**GMP synthase [glutamine-hydrolyzing] (gua2) in Schizosaccharomyces pombe [Q9P772]**

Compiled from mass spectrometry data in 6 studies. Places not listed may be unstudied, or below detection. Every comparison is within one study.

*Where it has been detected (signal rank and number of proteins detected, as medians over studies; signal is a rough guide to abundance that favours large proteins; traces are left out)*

• cultured cells	rank 200 of 1800 (4 studies, 170 to 250)

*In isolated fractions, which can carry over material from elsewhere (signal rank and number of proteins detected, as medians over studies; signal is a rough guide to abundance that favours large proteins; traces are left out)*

• cultured cells, culture medium	rank 500 of 2800 (1 study)

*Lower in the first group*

• Schizosaccharomyces pombe whole-cell lysates; phosphate-free medium for 4 h vs before starvation: 1.4x
• Schizosaccharomyces pombe whole-cell lysates; phosphate-free medium for 8 h vs before starvation: 1.6x
• Schizosaccharomyces pombe whole-cell lysates; phosphate-free medium for 12 h vs before starvation: 1.7x
• Schizosaccharomyces pombe whole-cell lysates; phosphate-free medium for 24 h vs before starvation: 2x